== Catechin ==

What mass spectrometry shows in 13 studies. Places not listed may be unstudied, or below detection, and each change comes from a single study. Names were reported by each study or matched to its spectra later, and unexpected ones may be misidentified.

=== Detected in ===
  embryo (Hordeum vulgare): 2 studies
  fruit (Eriobotrya japonica): 1 study
  edible part (Fragaria x ananassa): 1 study
  fruit (Fragaria x ananassa): 1 study
  blood plasma (Homo sapiens): 1 study
  seed (Lens culinaris): 1 study
  edible part (Malus domestica): 1 study
  old leaf (Malus domestica x Pyrus communis): 1 study
  young leaf (Malus domestica x Pyrus communis): 1 study
  leaf (Populus tremula x Populus tremuloides): 1 study
  fruit (Prunus armeniaca): 1 study
  edible part (Prunus persica): 1 study
  edible part (Pyrus communis): 1 study
  old leaf (Pyrus communis): 1 study
  young leaf (Pyrus communis): 1 study
  acorn (Quercus ilex): 1 study
  leaf (Quercus ilex): 1 study
  root (Quercus ilex): 1 study
  seed (Vigna unguiculata): 1 study
  feces (microbial community with Homo sapiens): 1 study

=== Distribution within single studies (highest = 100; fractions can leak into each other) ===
  Quercus ilex: root 100, leaf 70, acorn 11

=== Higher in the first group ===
  2.0% PEG6000 vs no PEG6000 in wild type, in leaves of in vitro cultured hybrid aspen T89 shoots: 19-fold (n=5)
  2.0% PEG6000 vs no PEG6000 in AtGolS2 line 5, in leaves of in vitro cultured hybrid aspen T89 shoots: 38-fold (n=5)
  2.0% PEG6000 vs no PEG6000 in AtGolS2 line 14, in leaves of in vitro cultured hybrid aspen T89 shoots: 16-fold (n=5)
  2.0% PEG6000 vs no PEG6000 in AtSRK2C line 22, in leaves of in vitro cultured hybrid aspen T89 shoots: 10-fold (n=5)

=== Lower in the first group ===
  germinated 24 h (30 °C, 6 h light, 110% water) vs soaked 5 h, in seeds of cowpea (Vigna unguiculata): 6-fold (n=3)
  35 °C vs 25 °C germination, both dark and 80% water, in seeds of cowpea (Vigna unguiculata): 2.1-fold (n=3)
  late (24 h) vs early (12 h) imbibition at 25°C, in seeds of Lens culinaris cv. Anicia: 2.1-fold (n=3)
  early imbibition at 30°C (8 h) vs dry seeds, in seeds of Lens culinaris cv. Anicia: 2.4-fold (n=3)
  late (24 h) vs early (8 h) imbibition at 30°C, in seeds of Lens culinaris cv. Anicia: 1.5-fold (n=3)
  conventional microbiota vs germ-free, in urine of adult male Swiss Webster mice: 28-fold (n=3)

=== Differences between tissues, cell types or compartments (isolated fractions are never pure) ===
  leaf vs acorn, in Quercus ilex: 8-fold higher (n=3)
  young leaf vs old leaf, in Malus domestica: 5.2-fold higher (n=3)
  young leaf vs old leaf, in Pyrus communis: 1.7-fold higher (n=3)